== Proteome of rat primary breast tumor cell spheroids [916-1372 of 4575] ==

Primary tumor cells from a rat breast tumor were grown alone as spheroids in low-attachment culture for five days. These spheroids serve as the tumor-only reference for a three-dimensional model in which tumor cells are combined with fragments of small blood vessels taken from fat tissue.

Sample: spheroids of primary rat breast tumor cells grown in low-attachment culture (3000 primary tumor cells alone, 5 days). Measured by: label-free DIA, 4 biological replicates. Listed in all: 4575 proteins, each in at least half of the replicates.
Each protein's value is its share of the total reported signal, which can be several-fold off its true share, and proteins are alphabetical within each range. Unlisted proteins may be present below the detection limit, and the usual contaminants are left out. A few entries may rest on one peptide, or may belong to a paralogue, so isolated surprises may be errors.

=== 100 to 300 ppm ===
* AABR07026797.1
* AABR07034928.1
* AABR07071101.1
* Abce1
* Acaa1a
* Acadm
* Acadvl
* Acot9
* Acsl4
* Acy1a
* Ada
* Adpgk
* Adrm1
* Afg3l2
* Ahcyl1
* Ahsa1
* Aifm1
* Akt1
* Aldh18a1
* Aldh1l1
* Aldh4a1
* Aldh7a1
* Alyref
* Anp32e
* Anpep
* Ap2a2
* Ap2b1
* Ap2m1
* Ap2s1
* Ap3d1
* Apex1
* Api5
* Apip
* Arf6
* Arhgap1
* Arhgap42
* Arhgef40
* Arhgef7
* Arl1
* Arl3
* Arl8a
* Arpc1b
* Atp6ap1
* Atp6v0c
* Atp6v0d1
* Atp6v1b2
* Atp6v1g1
* Bag6
* Basp1
* Bin1
* Blmh
* Blvra
* Btf3l4
* Bzw2
* Cad
* Carhsp1
* Casp3
* Cast
* Cavin3
* Cbfb
* Cbx3
* Ccdc22
* Cct6b
* Cdc42bpb
* Cept1
* Cers2
* Cfl2
* Chchd2l3
* Chchd3
* Chmp5
* Chp1
* Ciapin1
* Clns1a
* Cnn2
* Cnn3
* Cnpy3
* Col3a1
* Col6a1
* Comt
* Cope
* Cops2
* Cops3
* Cp
* Cpt1a
* Crip2
* Crk
* Csde1
* Csnk2a1
* Csrp1
* Ctnna1
* Ctsz
* Cttn
* Cyb5b
* Dbnl
* Dctn1
* Dctn2
* Ddrgk1
* Ddx1
* Ddx39b
* Ddx5
* Ddx6
* Decr1
* Dnaja1
* Dnaja2
* Dnajc10
* Dnm1
* Dnpep
* Dpm3
* Dpysl3
* Dync1i2
* Dync1li1
* Dynlrb1
* Ech1
* Echs1
* Eci2
* Ehd2
* Ehd4
* Eif2a
* Eif2b1
* Eif2b5
* Eif3b
* Eif3c
* Eif3d
* Eif3e
* Eif3g
* Eif3h
* Eif3j
* Eif3l
* Eif4ebp1
* Eif5
* Eloc
* Emb
* Emc7
* Eml2
* ENSRNOG00000067007
* ENSRNOG00000067128
* ENSRNOG00000067246
* ENSRNOG00000069260
* ENSRNOG00000069655
* Ero1a
* Esyt1
* Fam136a
* Farsa
* Fbl
* Fis1
* Fkbp4
* Fkbp7
* Fkbp9
* Flii
* Fn1
* Frrs1
* Fth1
* Fubp1
* Fxr1
* Gabarapl2
* Galm
* Gars1
* Gcsh
* Get3
* Gfpt1
* Glmp
* Glod4
* Glrx
* Glrx3
* Gmps
* Gnl1
* Gpd2
* Gpx8
* Gstm1
* Gstm2
* Gstm4
* Gsto1
* Guk1
* Gys1
* H1-5
* Hbe1l-ps1
* Hint2
* Hnrnpa2b1
* Hnrnpf
* Hnrnpu
* Hsd17b11
* Iah1
* Iars1
* Icam1
* Idh1
* Igf2bp2
* Igf2r
* Igtp
* Il1rn
* Ilk
* Ilvbl
* Immt
* Inf2
* Inppl1
* Ipo9
* Ist1
* Itgav
* Itgb5
* Ivd
* Jup
* Kdsr
* Khsrp
* Kif5b
* Ktn1
* Lamb1
* Lamtor4
* Lamtor5
* Letm1
* Lims1
* Lnpep
* LOC100360940
* LOC686143
* Lonp1
* Lpcat3
* Lrpap1
* Lrpprc
* Lsm2
* Lsm6
* Lta4h
* Magt1
* Maoa
* Map1lc3b
* Map3k20
* Mapk3
* Marcks
* Mat2b
* Mbnl1
* Mbnl2
* Mcu
* Me2
* Memo1
* Metap1
* Mfsd10
* Micos10
* Micos13
* Mnda
* Mpst
* Mrc2
* Mrpl12
* Mrpl18
* Mt2
* Mthfd1
* Naa50
* Napa
* Nceh1
* Ncf2
* Ncstn
* Ndufab1
* Ndufb10
* Ndufb5
* Ndufs2
* Ndufv1
* Nedd4l
* Nedd8
* Neu1
* Niban1
* Nipsnap3a
* Nmt1
* Nnt
* Npc1
* Nploc4
* Nptn
* Nras
* Nsdhl
* Nsf
* Nucb2
* Nudc
* Nudt5
* Ociad1
* Ostf1
* P4ha2
* ES1 protein homolog, mitochondrial (P56571)
* Pafah1b3
* Paip1
* Pak2
* Papss1
* Parp3
* Pcmt1
* Pdap1
* Pdcd5
* Pdcd6
* Pdcd6ip
* Pdha1l1
* Pdhb
* Pea15
* Pfdn1
* Pfdn6
* Phaf1
* Picalm
* Pitrm1
* Pkp1
* Pla2g4a
* Plaa
* Plbd2
* Plec
* Plgrkt
* Plpp1
* Pmm2
* Pmpcb
* Ppm1g
* Ppme1
* Ppp1r2
* Ppp2r2a
* Ppp3ca
* Prkab1
* Prkar2a
* Prkra
* Prps2
* Prrc1
* Psmb5
* Psmc5
* Psmc6
* Psmd12
* Psmd3
* Psmd9
* Psph
* Ptgr1
* Ptpn1
* Pycr2
* Pycr3
* Rab18
* Rab31
* Rab8a
* Ralb
* Ralgapa2
* Rangap1
* Rap1gds1
* Rbbp7
* Rbm8a
* Rcc2
* Rdx
* Renbp
* RGD1311744
* RGD1560617
* RGD1562178
* Rheb
* Rnaset2
* Rnpep
* Ro60
* Rragc
* Rsu1
* Rtca
* Rtraf
* Ruvbl1
* Ruvbl2
* Sacm1l
* Sbf1
* Sccpdh
* Scp2
* Sdcbp
* Sdhb
* Sec11a
* Sec16a
* Sec23a
* Sec24c
* Sec63
* Septin11
* Septin5
* Sfr1
* Sgpl1
* Sgta
* Sh3gl1
* Sh3glb1
* Sh3pxd2b
* Slc16a1
* Slc17a5
* Slc25a20
* Slk
* Snx12
* Snx2
* Snx5
* Snx6
* Sparc
* Spcs2
* Spcs3
* Sqor
* Sri
* Srm
* Ssb
* Ssr3
* Strap
* Stt3b
* Sub1
* Sucla2
* Suclg2
* Sugt1
* Swap70
* Tap1
* Tapbp
* Tardbp
* Tbcb
* Tecr
* Tfam
* Tfrc
* Thbs1
* Thy1
* Tm9sf2
* Tm9sf4
* Tmem256
* Tmem258b
* Tmem33
* Tmem43
* Tmem87a
* Tnks1bp1
* Tnpo1
* Tomm20
* Tomm70
* Tpd52
* Trappc3
* Trim56
* Trir
* Tsc22d1
* Tsn
* Tsnax
* Ttll12
* Tut7
* Twf1
* Uba2
* Uba3
* Uba5
* Ubap2l
* Ube2k
* Ube2m
* Ubqln1
* Ubxn1
* Uchl3
* Ufc1
* Ufd1
* Ufsp2
* Umps
* Uqcrfs1
* Uqcrh
* Uso1
* Vapa
* Vkorc1
* Vps18
* Vps26a
* Vps4b
* Xpnpep1
* Yars1
* Zmpste24

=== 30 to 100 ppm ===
* Aimp2
* Apeh
* Arpp19
* Casp6
* Cisd2
* Cuta
* Eif1-ps8
* Eif1ax
* Gfus
* Htra1
* Lamtor1
* LOC108348617
* Pir
* Ppp1r14b
* Snrpb/Snrpn
* Vamp3